**FHL1, Four and a half LIM domains 1, Macaca fascicularis**

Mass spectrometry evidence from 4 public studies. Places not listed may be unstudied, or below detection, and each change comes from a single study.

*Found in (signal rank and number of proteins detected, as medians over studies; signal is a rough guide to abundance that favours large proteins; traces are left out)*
- sperm | rank 46 of 1500 (1 study)
- spinal cord | rank 230 of 5200 (1 study)
- cerebral cortex | rank 310 of 5300 (1 study)
- liver | rank 1500 of 4300 (1 study)

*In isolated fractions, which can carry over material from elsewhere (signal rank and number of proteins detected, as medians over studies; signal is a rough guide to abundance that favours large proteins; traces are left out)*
- cerebral cortex, synaptosomes | rank 430 of 7900 (1 study)